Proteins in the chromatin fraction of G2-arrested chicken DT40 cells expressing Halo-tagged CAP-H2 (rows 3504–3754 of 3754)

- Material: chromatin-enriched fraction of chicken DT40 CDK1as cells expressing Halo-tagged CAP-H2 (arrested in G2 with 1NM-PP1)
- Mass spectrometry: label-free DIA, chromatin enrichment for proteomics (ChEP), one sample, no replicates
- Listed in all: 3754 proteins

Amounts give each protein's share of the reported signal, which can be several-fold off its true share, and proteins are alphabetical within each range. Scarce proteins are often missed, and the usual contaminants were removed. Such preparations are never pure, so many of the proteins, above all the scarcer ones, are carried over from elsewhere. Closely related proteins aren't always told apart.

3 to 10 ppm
symbol	protein id	name
A0A8V0WZG3	A0A8V0WZG3	DH domain-containing protein
A0A8V0X4V2	A0A8V0X4V2	Translation elongation factor IF5A C-terminal domain-containing protein
A0A8V1ACL2	A0A8V1ACL2	Guanylate kinase 1
A0A8V1ANK8	A0A8V1ANK8	Esterase OVCA2
ACAD11	Q5ZHT1	Acyl-CoA dehydrogenase family member 11
ACOT13	A0A8V0XVI6	Acyl-CoA thioesterase 13
ACOT8	A0A8V0YMJ0	palmitoyl-CoA hydrolase
AGPAT2	A0A8V1AKE3	1-acyl-sn-glycerol-3-phosphate acyltransferase
AIFM1	A0A8V0YWM3	Apoptosis inducing factor, mitochondria associated 1
AMY1A	A0A8V0ZV81	Alpha-amylase
ANKRD13D	A0A8V0ZWK6	Ankyrin repeat domain 13D
ANKRD28	A0A8V0X8A2	Ankyrin repeat domain 28
AP1S2	A0A8V0XBM2	Adaptor related protein complex 1 sigma 2 subunit
ARHGAP17	A0A8V0Z535	Rho GTPase activating protein 17
ARID5A	A0A8V0Z7Z6	AT-rich interaction domain 5A
ASXL1	A0A8V0YK20	ASXL transcriptional regulator 1
ATF1	A0A8V0ZN47	Activating transcription factor 1
ATG101	A0A8V1A363	Autophagy-related protein 101
ATG12	A0A8V0Y262	Ubiquitin-like protein ATG12
ATP5PB	A0A8V1A4N7	ATP synthase subunit b
ATPAF2	E1BUZ7	ATP synthase mitochondrial F1 complex assembly factor 2
B3GNT2	Q5ZK57	Hexosyltransferase
BCORL1	A0A8V0YX52	BCL6 corepressor like 1
BICD2	E1C2N3	BICD cargo adaptor 2
BLOC1S4	A0A8V0XQL1	Biogenesis of lysosomal organelles complex 1 subunit 4
BTRC	A0A8V0Z687	Beta-transducin repeat containing E3 ubiquitin protein ligase
C11orf57	A0A8V1A942	NKAP domain containing 1
C18orf32	A0A8V0YA13	CR032 protein
C4H4orf54	A0A8V0XJU5	Chromosome 4 open reading frame 54
CAAP1	E1BSD0	Caspase activity and apoptosis inhibitor 1
CBWD1	A0A8V0YA86	COBW domain containing 1
CCDC88B	A0A8V0YYQ5	Coiled-coil domain containing 88C
CCNC	P55168	Cyclin-C
CCNF	A0A8V0Z3I0	Cyclin-F
CD1C	A0A8V0XFV3	CD1c molecule
CD5	A0A8V0ZBF9	CD5 molecule
CD72	A0A3S5ZP30	CD72 molecule
CDK19	A0A8V0YFL1	cyclin-dependent kinase
CDT1	A0A8V0XQ29	Chromatin licensing and DNA replication factor 1
CENPX	P0DJH7	Centromere protein X
CEP295	A0A8V0Y3L8	ALMS motif domain-containing protein
CETN3	A0A8V0YTC0	Centrin 3
ChALK5	Q06900	TGF-beta receptor type-1
CHKA	A0A1D5P2G3	ethanolamine kinase
CHMP2A	A0A1D5PCX2	Charged multivesicular body protein 2a
CHUK	Q5ZJB4	Inhibitor of nuclear factor kappa-B kinase subunit alpha
CNOT6L	E1C5L3	poly(A)-specific ribonuclease
CNTNAP1	A0A8V0ZPB7	Contactin associated protein 1
COG6	A0A8V0XE29	Conserved oligomeric Golgi complex subunit 6
COL1A1	P02457	Collagen alpha-1(I) chain
CYBA	A0A8V0Y6U6	Cytochrome b-245 light chain
DBI	Q9PRL8	Acyl-CoA-binding protein
DDT	Q5ZMG0	D-dopachrome decarboxylase
DEDD	A0A8V1AEJ6	DED domain-containing protein
DENR	Q5ZJ39	Density-regulated protein
DHDDS	A0A1D5P0D0	Alkyl transferase
DHX57	A0A8V0Z1F9	DExH-box helicase 57
DLST	A0A1D5PQV3	Dihydrolipoyllysine-residue succinyltransferase component of 2-oxoglutarate dehydrogenase complex, mitochondrial
DNAH1	A0A8V1A4F4	Dynein axonemal heavy chain 1
DPH2	Q5ZKI2	2-(3-amino-3-carboxypropyl)histidine synthase subunit 2
DYNLT1	A0A8V0XHV5	Dynein light chain Tctex-type 1
E2F2	A0A8V0YWE9	E2F transcription factor 2
E2F6	E1C979	E2F transcription factor 6
ECD	A0A8V0XZQ6	Ecdysoneless cell cycle regulator
EEF1B	Q9YGQ1	Elongation factor 1-beta
EIF1B	A0A1D5P2D3	Eukaryotic translation initiation factor 1B
EIF4G3	A0A8V0ZAW7	Eukaryotic translation initiation factor 4 gamma 3
ERGIC1	A0A8V0Y0C2	Endoplasmic reticulum-Golgi intermediate compartment protein
ETV6	A0A8V0ZUM0	ETS variant 6
FAM206A	A0A8V0XTM9	Protein Abitram
FBXL21	E1BUJ9	F-box and leucine rich repeat protein 21
FBXO42	A0A8V0ZDH9	F-box protein 42
FNTA	A0A8V0YNE3	Protein farnesyltransferase/geranylgeranyltransferase type-1 subunit alpha
FOXO4	A0A8V0Z5W5	Forkhead box O4
GAB1	A0A8V0Y2H6	GRB2 associated binding protein 1
GCDH	A0A8V0X9H4	Glutaryl-CoA dehydrogenase, mitochondrial
GEMIN7	A0A8V0Y3Y1	SUZ-C domain-containing protein
GGCT	A0A8V0YXP4	gamma-glutamylcyclotransferase
GLCCI1	A0A8V0XML1	Glucocorticoid induced 1
GLT8D1	A0A8V1ABX1	Glycosyltransferase 8 domain-containing protein 1
GNB1	A0A8V0ZD90	Guanine nucleotide-binding protein G(I)/G(S)/G(T) subunit beta-1
GPN1	A0A8V0Y3H2	GPN-loop GTPase 1
HECA	A0A8V0XR14	Hdc homolog, cell cycle regulator
HIKESHI	Q5ZK09	Protein Hikeshi
HINFP	A0A8V1A3U6	Histone H4 transcription factor
HMGCL	P35915	Hydroxymethylglutaryl-CoA lyase, mitochondrial
HMOX1	A0A8V0YK13	heme oxygenase (biliverdin-producing)
HPCAL1	P42324	Hippocalcin-like protein 1
HYCC1	Q5ZM13	Hyccin
ILVBL	A0A8V0X9N1	2-hydroxyacyl-CoA lyase 2
INO80D	A0A1D5P5H5	INO80 complex subunit D
IPO4	A0A8V0XBM8	Importin N-terminal domain-containing protein
IVNS1ABP	A0A1D5NXS8	Influenza virus NS1A binding protein
KCTD12B	A0A1L1RYG0	BTB domain-containing protein
KLHDC2	A0A8V0ZGB3	Kelch domain containing 2
KLHL18	A0A8V1A9R5	Kelch like family member 18
LGALS8	A0A8V0Y4R3	Galectin
LMO4	A0A8V0ZQX4	LIM domain only 4
LOC100857512	A0A8V1AG70	Protein kinase domain-containing protein
LOC101751887	F1NIH0	Uncharacterized protein
LOC107049501	A0A3Q2UPE8	Astrocytic phosphoprotein PEA-15
LOC107049545	A0A8V0Z2Y8	Cytochrome c oxidase subunit 5B, mitochondrial
LOC107050879	A0A8V0ZP12	Kinesin family member 5A
LOC107056275	A0A8V0XRB7	F-box domain-containing protein
LOC121108229	A0A8V0YCT5	Malic enzyme
LOC121108947	A0A8V0X6C0	medium-chain acyl-CoA dehydrogenase
LOC374195	A0A8V0YMN8	DNA helicase
LOC420992	E1BSP5	U1-type domain-containing protein
LOC422151	A0A8V0Z3M5	Fibronectin type-III domain-containing protein
LSM10	E1BY33	LSM10, U7 small nuclear RNA associated
LSM14A	A0A8V0Y0U5	LSM14A, mRNA processing body assembly factor
MAP3K3	A0A3Q2TZP2	mitogen-activated protein kinase kinase kinase
MCUR1	A0A8V0XVY6	Mitochondrial calcium uniporter regulator 1
MED29	A0A8V0Y004	Mediator of RNA polymerase II transcription subunit 29
MICAL1	Q5F3F3	F-actin monooxygenase
MKRN2	A0A8V1AIA6	E3 ubiquitin-protein ligase makorin-2
MRNIP	A0A8V0Z021	MRN complex interacting protein
MRPL19	A0A8V0XZI9	Large ribosomal subunit protein bL19m
MRPL2	A0A8V0Z865	Large ribosomal subunit protein uL2
MRPL21	A0A8V0ZYL7	Mitochondrial ribosomal protein L21
MRPL24	A0A8V1A3Q6	Large ribosomal subunit protein uL24m
MRPL46	A0A8V0ZJT3	Large ribosomal subunit protein mL46
MRPS22	A0A8V1A408	Mitochondrial ribosomal protein S22
MRPS35	A0A1D5P7Q3	Mitochondrial ribosomal protein S35
MSANTD4	E1C0N5	Myb/SANT DNA binding domain containing 4 with coiled-coils
MT-CO2	P18944	Cytochrome c oxidase subunit 2
MZT2B	A0A8V0ZPM5	Uncharacterized protein
NDUFS5	A0A8V0Z382	NADH dehydrogenase [ubiquinone] iron-sulfur protein 5
NEUROD6	A0A3Q2U1V3	Neurogenic differentiation factor
NUDT4	A0A8V0YKW8	diphosphoinositol-polyphosphate diphosphatase
NUDT5	A0A8V0XJL0	Nudix hydrolase 5
OSBPL10	A0A8V0X532	Oxysterol-binding protein
P13914	P13914	Arylamine N-acetyltransferase, pineal gland isozyme NAT-3
PIK3R6	A0A8V1AND6	Phosphoinositide-3-kinase regulatory subunit 6
PKNOX1	E1BYI1	PBX/knotted 1 homeobox 1
PMPCA	A0A8V1AJI3	Peptidase, mitochondrial processing alpha subunit
PMPCB	A0A8V0XXZ6	Mitochondrial-processing peptidase subunit beta
POLR3H	A0A1L1RZW5	DNA-directed RNA polymerase subunit
POP4	A0A8V0ZPM2	Ribonuclease P protein subunit p29
PPFIA2	A0A8V0YHY2	PTPRF interacting protein alpha 2
PPIC	A0A8V0XA12	Peptidyl-prolyl cis-trans isomerase
PPIF	A0A8V0ZEN0	Peptidyl-prolyl cis-trans isomerase
PRKCA	A0A8V1AMK5	Protein kinase C
PRKCI	E1BWA3	Protein kinase C
PROSC	A0A8V0Z0W5	Pyridoxal phosphate homeostasis protein
PTPRU	Q6YI48	Receptor-type tyrosine-protein phosphatase U
PUS10	E1C8Y6	tRNA pseudouridine(55) synthase
PUS7L	A0A8V0X3V2	Pseudouridine synthase 7 like
QRSL1	A0A8V0YK32	Glutamyl-tRNA(Gln) amidotransferase subunit A, mitochondrial
RAB35	A0A8V0ZG00	RAB35, member RAS onco family
RABL2A	A0A8V0XNL0	RAB, member of RAS onco family-like 2A
RALA	A0A1D5P1T0	RAS like proto-oncogene A
RBM18	A0A8V1AID0	Probable RNA-binding protein 18
RBM48	Q5F3S8	RNA-binding protein 48
RCHY1	A0A8V0Y387	Ring finger and CHY zinc finger domain containing 1
RIOK2	A0A8V0YJP9	non-specific serine/threonine protein kinase
RIOK3	A0A8V0XND6	Serine/threonine-protein kinase RIO3
RMDN3	A0A8V0ZZC4	Regulator of microtubule dynamics protein 3
RNF34	A0A8V1A9M0	E3 ubiquitin-protein ligase RNF34
RRAS	Q5ZIW8	Related RAS viral (r-ras) onco homolog
RWDD1	A0A8V0YPV7	RWD domain containing 1
SCFD1	A0A8V0XM02	Sec1 family domain containing 1
SERPINB10A	A0A8V0Y5S3	Serpin peptidase inhibitor, clade B (ovalbumin), member 6
SETD7	A0A8V0Y4K0	Histone-lysine N-methyltransferase SETD7
SIRT5	E1BRE2	NAD-dependent protein deacylase sirtuin-5, mitochondrial
SLC20A1	A0A8V0YZH3	Phosphate transporter
SNAPC4	A0A8V1ACK4	Small nuclear RNA activating complex polypeptide 4
SPG21	A0A8V0ZGJ1	Maspardin
STK24	A0A8V0XQS0	non-specific serine/threonine protein kinase
STK38L	A0A8V0YB42	Serine/threonine kinase 38 like
STX7	Q5ZMP2	Syntaxin-7
TAF13	Q5ZLI0	Transcription initiation factor TFIID subunit 13
TBC1D20	F1NEC2	TBC1 domain family member 20
TBCK	Q5F361	TBC domain-containing protein kinase-like protein
TBK1	A0A8V0YQ76	TANK binding kinase 1
TBRG4	A0A8V1AC66	FAST kinase domain-containing protein 4
TCEANC	A0A8V0XFZ6	Transcription elongation factor A N-terminal and central domain containing
TCF4	A0A8V0YCN1	Transcription factor 4
THBS1	A0A8V0ZHF5	Thrombospondin 1
TKFC	A0A8V0ZBY4	Triokinase/FMN cyclase
TMED7	A0A8V0Y5T8	Transmembrane p24 trafficking protein 7
TMEM161A	A0A8V1AJG8	Transmembrane protein 161A
TOR2A	A0A8V1AC68	Torsin
TRAPPC6A	A0A8V0XSI5	Trafficking protein particle complex 6A
TRMT12	A0A8V0YZ63	tRNA wybutosine-synthesizing protein 2 homolog
TRMT61B	A0A8V0Z9V7	tRNA (adenine(58)-N(1))-methyltransferase
TUBB1	A0A8V0YV89	Tubulin beta chain
UBE2R2	R4GIV8	Ubiquitin conjugating enzyme E2 R2
UBP1	A0A8V0Z6F2	Upstream binding protein 1
UGGT1	A0A8V1A016	UDP-glucose glycoprotein glucosyltransferase 1
UHMK1	A0A3Q2TV19	U2AF homology motif kinase 1
USP38	A0A1D5P874	Ubiquitin specific peptidase 38
USP44	F1P4C5	Ubiquitin carboxyl-terminal hydrolase
VASH1	A0A8V0XS65	Vasohibin 1
VPS33A	A0A8V0ZXT5	Vacuolar protein sorting-associated protein 33A
VPS41	A0A1D5PZF2	Vacuolar protein sorting-associated protein 41 homolog
WDSUB1	A0A8V0Y799	WD repeat, SAM and U-box domain-containing protein 1
WHSC1L1	A0A1D5PLB7	Nuclear receptor binding SET domain protein 3
ZADH2	A0A8V0X9H6	Zinc binding alcohol dehydrogenase domain containing 2
ZBTB5	E1C020	Zinc finger and BTB domain containing 5
ZBTB8OS	F1NMM3	Protein archease
ZCCHC4	A0A8V0Y8T3	Zinc finger CCHC-type containing 4
ZDHHC6	A0A8V0ZI56	Palmitoyltransferase
ZFP64	A0A8V0YRV7	ZFP64 zinc finger protein
ZMAT5	E1C1J3	Zinc finger matrin-type 5
ZNF236	A0A8V0XU08	Zinc finger protein 236
ZWILCH	A0A8V0YY18	Protein zwilch

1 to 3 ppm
gene name	accession	protein
ADAM10	A0A8V1A2G9	Disintegrin and metalloproteinase domain-containing protein 10
AFTPH	A0A8V0YZK1	Aftiphilin
ANKRA2	Q5ZIC2	Ankyrin repeat family A member 2
ANXA1	A0A8V0YMS3	Annexin
ASB15	A0A8V0XCC7	Ankyrin repeat and SOCS box containing 15
ATP5C1	A0A8V0XSQ1	ATP synthase subunit gamma
CD44	A0A8V1A8P7	CD44 antigen
DALRD3	A0A8V0ZFE8	DALR anticodon binding domain containing 3
ENDOG	A0A8V1A9K2	Endonuclease
ENPEP	A0A8V0XJV4	Aminopeptidase
EPG5	A0A8V0YD01	Ectopic P-granules autophagy protein 5 homolog
FAAH	A0A8V1ACD9	Fatty acid amide hydrolase
FAM188B	A0A8V1AE36	Ubiquitin carboxyl-terminal hydrolase MINDY
Galphai3	Q90847	Guanine nucleotide-binding protein G(i) subunit alpha-3
GPR107	A0A8V1AJ53	G protein-coupled receptor 107
HAX1	A0A8V1ADJ7	HCLS1 associated protein X-1
HIGD1C	A0A8V1AA24	HIG1 hypoxia inducible domain family member 1C
LOC121107538	A0A8V1AGX4	Large ribosomal subunit protein bL9m
MAN1A2	A0A8V0ZR18	alpha-1,2-Mannosidase
MAP2K5	A0A8V0YZK8	mitogen-activated protein kinase kinase
MRM3	A0A8V1AKP0	RNA 2-O ribose methyltransferase substrate binding domain-containing protein
MRPS2	A0A8V1AF65	Mitochondrial ribosomal protein S2
NIN	A0A8V0ZH33	Ninein
OSBPL2	A0A8V0ZXY2	Oxysterol-binding protein
PARPBP	Q5ZKL9	PCNA-interacting partner
PSD3	A0A8V0YMI9	Pleckstrin and Sec7 domain containing 3
RAPGEF6	A0A8V0YWD7	Rap guanine nucleotide exchange factor 2
RARA	Q90966	Retinoic acid receptor alpha
RCOR3	A0A8V0Z1N2	REST corepressor 3
RDH14	F1N970	Retinol dehydrogenase 14
SFR1	E1BXS0	Swi5-dependent recombination DNA repair protein 1 homolog
TFDP2	A0A8V1A2L1	Transcription factor Dp-2
TIMM10B	A0A1D5PN84	Mitochondrial import inner membrane translocase subunit
TYW5	E1C7T6	tRNA wybutosine-synthesizing protein 5
UBQLN1	E1C477	Ubiquilin 1
VPS29L	A0A8V1A3P0	Vacuolar protein sorting-associated protein 29
VPS50	Q5ZKV9	Syndetin
ZNF131	A0A8V0YQ69	Zinc finger protein 131

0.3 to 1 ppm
id	accession	description
A0A8V0X3V8	A0A8V0X3V8	Catenin delta 2
A0A8V0X900	A0A8V0X900	Ribonuclease H
APOO	A0A8V0XI49	MICOS complex subunit
LOC121106455	A0A8V0Y890	Ataxin 1
NACC2	Q5ZI70	NACC family member 2

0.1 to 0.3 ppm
symbol	protein id	protein name
NDUFA9	A0A8V0ZX57	NADH dehydrogenase [ubiquinone] 1 alpha subcomplex subunit 9, mitochondrial